== Protein abundance in blood plasma of sedentary chow-fed male C57BL/6J mice ==

Blood plasma was taken by cardiac puncture into EDTA from male C57BL/6J mice fed standard chow and kept sedentary. They served as the control group in a study of high-fat feeding and treadmill exercise. Undepleted plasma was digested with trypsin and measured by data-independent acquisition mass spectrometry.

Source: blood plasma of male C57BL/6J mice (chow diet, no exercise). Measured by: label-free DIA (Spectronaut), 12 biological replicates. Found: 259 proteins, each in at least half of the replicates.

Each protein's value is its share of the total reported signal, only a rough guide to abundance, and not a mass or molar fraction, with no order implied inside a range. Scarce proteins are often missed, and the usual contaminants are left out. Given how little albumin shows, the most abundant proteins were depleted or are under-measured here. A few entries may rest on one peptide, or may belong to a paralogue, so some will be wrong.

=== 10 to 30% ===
Serpina1a (Alpha-1-antitrypsin 1-1).

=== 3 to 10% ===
Apoa1 (Apolipoprotein A-I); Apoa2 (Apolipoprotein A-II); Hpx (Hemopexin); Pzp (Pregnancy zone protein); Serpina1e (Alpha-1-antitrypsin 1-5); Serpina3k (Serine protease inhibitor A3K); Tf (Serotransferrin).

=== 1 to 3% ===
Alb (Albumin); Apoa4 (Apolipoprotein A-IV); C3 (Complement C3); Ces1c (Carboxylesterase 1C); Clu (Clusterin); Fga (Fibrinogen alpha chain); Fgb (Fibrinogen beta chain); Fgg (Fibrinogen gamma chain); Ighg2b (Immunoglobulin heavy constant gamma 2B); Ighm (Immunoglobulin heavy constant mu); Mug1 (Murinoglobulin-1); Pf4 (Platelet factor 4); Serpina1b (Alpha-1-antitrypsin 1-2); Serpina1d (Alpha-1-antitrypsin 1-4); Serpina3m (Serine protease inhibitor A3M); Ttr (Transthyretin).

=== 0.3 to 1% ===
Ahsg (Alpha-2-HS-glycoprotein); Apoc1 (Apolipoprotein C-I); Apoc3 (Apolipoprotein C-III); Apon (Apolipoprotein N); C5 (Complement C5); C8a (Complement component C8 alpha chain); C9 (Complement component C9); Cp (Ceruloplasmin); Fn1 (Fibronectin); Gc (Vitamin D-binding protein); Gm20547 (Predicted gene 20547 (Fragment),Predicted gene 20547); Hbb-bs (Beta-globin,Hemoglobin, beta adult s chain); Hp (Haptoglobin); Hrg (Histidine-rich glycoprotein); Igha (Immunoglobulin heavy constant alpha); Inhca (Inhibitor of carbonic anhydrase); Jchain (Immunoglobulin J chain); Kng1 (Kininogen-1); Plg (Plasminogen); Pon1 (Serum paraoxonase/arylesterase 1); Serpina3n (Serine protease inhibitor A3N); Serpinc1 (Antithrombin-III); Vtn (Vitronectin).

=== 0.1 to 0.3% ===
Adipoq (Adiponectin); Afm (Afamin); Agt (Angiotensinogen); Ambp (Protein AMBP); Apob (Apolipoprotein B-100); Apoc4 (Apolipoprotein C-IV); Apod (Apolipoprotein D); Apoe (Apolipoprotein E); Apoh (Beta-2-glycoprotein 1); Atxn7 (Ataxin-7); Azgp1 (Zinc-alpha-2-glycoprotein); C2 (Complement C2).
C4b (Complement C4-B); C7 (Complement component C7); C8b (Complement component C8 beta chain); C8g (Complement component C8 gamma chain); Ces1b (Carboxylic ester hydrolase); Cfd (Complement factor D); Cfh (Complement factor H); Cfhr2 (Complement factor H-related 2); Cfi (Complement factor I); Cpb2 (Carboxypeptidase B2); Cpn1 (Carboxypeptidase N catalytic chain); Cpn2 (Carboxypeptidase N subunit 2).
F12 (Coagulation factor XII); F2 (Prothrombin); Fetub (Fetuin-B); Gpld1 (Phosphatidylinositol-glycan-specific phospholipase D); Gpx3 (Glutathione peroxidase 3); Gsn (Gelsolin); H2-Q10 (H-2 class I histocompatibility antigen, Q10 alpha chain); Hba-a1 (Alpha globin 1); Ighg1 (Ig gamma-1 chain C region secreted form); Ighv1-81 (Immunoglobulin heavy variable 1-81); Ighv3-5 (Immunoglobulin heavy variable 3-5,Immunoglobulin heavy variable 3-5); Ighv4-1 (Immunoglobulin heavy variable 4-1).
Igkc (Immunoglobulin kappa constant); Igkv4-57 (Immunoglobulin kappa variable 4-57); Igkv5-39 (Immunoglobulin kappa variable 5-39,Immunoglobulin kappa variable 5-39); Igkv6-23 (Immunoglobulin kappa variable 6-23); Igkv9-124 (Immunoglobulin kappa chain variable 9-124 (Fragment),Immunoglobulin kappa chain variable 9-124); Il1rap (Interleukin-1 receptor accessory protein); Itih1 (Inter-alpha-trypsin inhibitor heavy chain H1); Itih2 (Inter-alpha-trypsin inhibitor heavy chain H2); Itih3 (Inter-alpha-trypsin inhibitor heavy chain H3); Itih4 (Inter alpha-trypsin inhibitor, heavy chain 4); Klkb1 (Plasma kallikrein); Kng2 (HMW-kininogen-II variant,HMW kininogen-II,Kininogen 2,Kininogen 2,Kininogen 2 (Fragment),Kininogen 2 (Fragment),Kininogen 2).
Lcat (Phosphatidylcholine-sterol acyltransferase); Lrg1 (Leucine-rich HEV glycoprotein); Lum (Lumican); Mbl2 (Mannose-binding protein C); Orm1 (Alpha-1-acid glycoprotein 1); Orm2 (Alpha-1-acid glycoprotein 2); Qsox1 (Sulfhydryl oxidase 1); Rbp4 (Retinol-binding protein 4); Saa4 (Serum amyloid A-4 protein); Selenop (Selenoprotein P); Serpina3g (Serine protease inhibitor A3G); Serpina6 (Corticosteroid-binding globulin).
Serpind1 (Heparin cofactor 2); Serpinf2 (Alpha-2-antiplasmin); Serping1 (Plasma protease C1 inhibitor).

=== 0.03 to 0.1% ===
Acta1/Actc1 (Actin, alpha skeletal muscle); AI182371 (Expressed sequence AI182371); Apcs (Serum amyloid P-component); Apoc2 (Apolipoprotein C-II); B2m (Beta-2-microglobulin); C1qa (Complement C1q subcomponent subunit A); C1ra (Complement C1r-A subcomponent); C1s1 (Complement C1s-1 subcomponent); C4bpa (C4b-binding protein); C6 (Complement component C6); Cfp (Properdin); Crp (C-reactive protein); Csf1r (Macrophage colony-stimulating factor 1 receptor); Dlx1 (Homeobox protein DLX-1); Ecm1 (Extracellular matrix protein 1); F10 (Coagulation factor X); F5 (Coagulation factor V); Fcn1 (Ficolin-1); Hgfac (Hepatocyte growth factor activator serine protease).
Igfals (Insulin-like growth factor-binding protein complex acid labile subunit); Ighv1-15 (Immunoglobulin heavy variable 1-15); Ighv1-18 (Immunoglobulin heavy variable V1-18 (Fragment),Immunoglobulin heavy variable V1-18); Ighv1-5 (Immunoglobulin heavy variable V1-5,Immunoglobulin heavy variable V1-5); Ighv1-50 (Immunoglobulin heavy variable 1-50); Ighv1-55 (Immunoglobulin heavy variable 1-55); Ighv1-76 (Immunoglobulin heavy variable 1-76 (Fragment),Immunoglobulin heavy variable 1-76); Ighv1-9 (Immunoglobulin heavy variable V1-9 (Fragment),Immunoglobulin heavy variable V1-9); Ighv10-1 (Immunoglobulin heavy variable 10-1); Ighv10-3 (Immunoglobulin heavy variable V10-3); Ighv14-2 (Immunoglobulin heavy variable 14-2); Ighv6-3 (Immunoglobulin heavy variable 6-3); Ighv9-3 (Immunoglobulin heavy variable V9-3); Igkv1-135 (Immunoglobulin kappa variable 1-135); Igkv12-46 (Immunoglobulin kappa variable 12-46); Igkv13-85 (Immunoglobulin kappa chain variable 13-85); Igkv16-104 (Immunoglobulin kappa variable 16-104); Igkv19-93 (Immunoglobulin kappa chain variable 19-93,Immunoglobulin kappa chain variable 19-93); Igkv2-137 (Immunoglobulin kappa chain variable 2-137).
Igkv4-63 (Immunoglobulin kappa variable 4-63 (Fragment),Immunoglobulin kappa variable 4-63); Igkv5-48 (Immunoglobulin kappa variable 5-48); Igkv6-17 (Immunoglobulin kappa variable 6-17); Igkv6-32 (Immunoglobulin kappa variable 6-32); Igkv8-27 (Immunoglobulin kappa chain variable 8-27,Immunoglobulin kappa chain variable 8-27); Igkv8-28 (Immunoglobulin kappa variable 8-28 (Fragment),Immunoglobulin kappa variable 8-28); Igkv9-120 (Immunoglobulin kappa chain variable 9-120); Kxd1/Rps27a (KxDL motif-containing protein 1); Lifr (Leukemia inhibitory factor receptor); Lyz2 (Lysozyme C-2); Masp2 (Mannan-binding lectin serine protease 2); Mgam (Maltase-glucoamylase (Fragment),Maltase-glucoamylase,Maltase-glucoamylase,Maltase-glucoamylase); Mup14 (Major urinary protein 12,Major urinary protein 14); Mup2 (Major urinary protein 2); Mup20 (Major urinary protein 20); Mup3 (Major urinary protein 3); Pglyrp2 (N-acetylmuramoyl-L-alanine amidase); Pltp (Phospholipid transfer protein); Proz (Vitamin K-dependent protein Z).
Saa1 (Serum amyloid A-1 protein); Saa2 (Serum amyloid A-2 protein); Serpina10 (Protein Z-dependent protease inhibitor); Serpinf1 (Pigment epithelium-derived factor); Snx13 (Sorting nexin-13); Spp2 (Secreted phosphoprotein 24).

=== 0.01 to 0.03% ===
2210010C04Rik (RIKEN cDNA 2210010C04 gene); Actb/Actg1 (Actin, cytoplasmic 1); Aldoa (Fructose-bisphosphate aldolase A); Amy1 (Alpha-amylase 1); C1qc (Complement C1q subcomponent subunit C); Ca2 (Carbonic anhydrase 2); Cd5l (CD5 antigen-like); Ces2e (Pyrethroid hydrolase Ces2e); Clec3b (Tetranectin); Ctsb (Cathepsin B); Ern1 (Serine/threonine-protein kinase/endoribonuclease IRE1).
F13a1 (Coagulation factor XIII A chain); F13b (Coagulation factor XIII B chain); Fbln1 (Fibulin-1); Gm4788 (Predicted gene 4788); Gp1ba (Platelet glycoprotein Ib alpha chain); Hbb-b2 (Hemoglobin subunit beta-2); Ighv1-39 (Immunoglobulin heavy variable 1-39); Ighv1-58 (Immunoglobulin heavy variable 1-58); Ighv1-62-2 (Immunoglobulin heavy variable 1-62-2,Immunoglobulin heavy variable 1-62-2); Ighv1-78 (Immunoglobulin heavy variable 1-78 (Fragment),Immunoglobulin heavy variable 1-78); Ighv14-1 (Immunoglobulin heavy variable 14-1).
Ighv2-3 (Immunoglobulin heavy variable 2-3); Ighv2-5 (Immunoglobulin heavy variable 2-5 (Fragment),Immunoglobulin heavy variable 2-5); Ighv5-16 (Immunoglobulin heavy variable 5-16,Immunoglobulin heavy variable 5-16); Ighv7-1 (Immunoglobulin heavy variable 7-1); Igkv1-117 (Immunoglobulin kappa variable 1-117); Igkv14-100 (Immunoglobulin kappa chain variable 14-100 (Fragment),Immunoglobulin kappa chain variable 14-100); Igkv14-126 (Immunoglobulin kappa variable 14-126); Igkv4-53 (Immunoglobulin kappa variable 4-53,Immunoglobulin kappa variable 4-53); Igkv4-80 (Immunoglobulin kappa variable 4-80); Igkv4-81 (Immunoglobulin kappa variable 4-81,Immunoglobulin kappa variable 4-81); Igkv5-43 (Immunoglobulin kappa chain variable 5-43).
Igkv6-13 (Immunoglobulin kappa variable 6-13,Immunoglobulin kappa variable 6-13); Igkv6-15 (Immunoglobulin kappa variable 6-15); Igkv8-24 (Immunoglobulin kappa chain variable 8-24); Igkv8-30 (Immunoglobulin kappa chain variable 8-30); Iglc2 (Ig lambda-2 chain C region); Iglc3 (Ig lambda-3 chain C region); Krtdap (Keratinocyte differentiation-associated protein); Masp1 (Mannan-binding lectin serine protease 1); Mbl1 (Mannose-binding protein A); Mst1 (Hepatocyte growth factor-like protein); Pi16 (Peptidase inhibitor 16).
Pkm (Pyruvate kinase PKM); Pla2g7 (Platelet-activating factor acetylhydrolase); Ppbp (Chemokine (C-X-C motif) ligand 7, isoform CRA_b); Proc (Vitamin K-dependent protein C); Prpf40b (Pre-mRNA-processing factor 40 homolog B); Psma5 (Proteasome subunit alpha type-5); Serpina1c (Alpha-1-antitrypsin 1-3); Serpina7 (Thyroxine-binding globulin); Sfxn3 (Sideroflexin-3); Tcn2 (Transcobalamin-2).

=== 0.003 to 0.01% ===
Ace (Angiotensin-converting enzyme); Bche (Cholinesterase); Btd (Biotinidase); C1qb (Complement C1q subcomponent subunit B); Cela1 (Chymotrypsin-like elastase family member 1); Cst3 (Cystatin-C); Efemp1 (EGF-containing fibulin-like extracellular matrix protein 1); Hspa1a/Hspa1b/Hspa1l/… (Heat shock 70 kDa protein 1A); Ighg2c (Immunoglobulin heavy constant gamma 2C); Ighv1-37 (Immunoglobulin heavy variable 1-37,Immunoglobulin heavy variable 1-37); Ighv1-47 (Immunoglobulin heavy variable 1-47,Immunoglobulin heavy variable 1-47); Ighv1-52 (Immunoglobulin heavy variable 1-52,Immunoglobulin heavy variable 1-52); Ighv1-82 (Immunoglobulin heavy variable 1-82 (Fragment),Immunoglobulin heavy variable 1-82); Ighv6-6 (Immunoglobulin heavy variable 6-6); Ighv7-3 (Immunoglobulin heavy variable 7-3); Igkv1-99 (Immunoglobulin kappa variable 1-99 (Fragment),Immunoglobulin kappa variable 1-99); Igkv12-89 (Immunoglobulin kappa chain variable 12-89,Immunoglobulin kappa chain variable 12-89); Igkv12-98 (Immunoglobulin kappa variable 12-98 (Fragment),Immunoglobulin kappa variable 12-98); Igkv4-57-1 (Immunoglobulin kappa variable 4-57-1); Igkv6-20 (Immunoglobulin kappa variable 6-20); Lbp (Lipopolysaccharide-binding protein); Lcp1 (Plastin-2); Mb (Myoglobin); Rap1a/Rap1b (Ras-related protein Rap-1A); Sod3 (Extracellular superoxide dismutase [Cu-Zn]).
Thbs1 (Thrombospondin-1).

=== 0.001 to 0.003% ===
Apof (Apolipoprotein F); Gapdh (Glyceraldehyde-3-phosphate dehydrogenase); Ighv9-1 (Immunoglobulin heavy variable 9-1 (Fragment),Immunoglobulin heavy variable 9-1); Ighv9-4 (Immunoglobulin heavy variable 9-4,Immunoglobulin heavy variable 9-4); Psma2 (Proteasome subunit alpha type-2); Psma6 (Proteasome subunit alpha type-6).

Serpins, transferrin, apolipoproteins A-I and A-II, pregnancy zone protein, hemopexin and fibrinogen chains lead the list, as expected for plasma. Albumin ranks lower than its known dominance of plasma would suggest, a limitation of peptide intensity-based estimates. Platelet factor 4 near the top indicates some platelet release during collection.